Drosophila melanogaster Hsp67Ba Heat shock protein 67B1

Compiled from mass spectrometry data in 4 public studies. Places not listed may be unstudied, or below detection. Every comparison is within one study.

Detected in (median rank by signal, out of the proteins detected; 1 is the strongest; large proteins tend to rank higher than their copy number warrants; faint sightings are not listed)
* testis  rank 2200 of 5700 (1 study)
* prepupa  rank 3800 of 6900 (1 study)

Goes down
* heterozygous atg2 mutation vs mtDNA mutator alone — whole third instar Drosophila melanogaster larvae — 2.9× (n=4)
* heterozygous dilp1 mutation vs mtDNA mutator alone — whole third instar Drosophila melanogaster larvae — 3.5× (n=4)
* RpS3 heterozygous mutant vs wild type — wing imaginal discs of third-instar larvae of Drosophila melanogaster — 3.4× (n=3)